# PC 19:0_18:5

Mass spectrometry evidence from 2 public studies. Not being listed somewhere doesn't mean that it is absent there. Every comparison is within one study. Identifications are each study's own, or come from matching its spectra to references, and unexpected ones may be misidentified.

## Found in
* liver (Mus musculus) | 1 study
* blood plasma (Mus musculus) | 1 study

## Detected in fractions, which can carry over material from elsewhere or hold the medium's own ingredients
* skeletal muscle, mitochondria (Mus musculus) | 1 study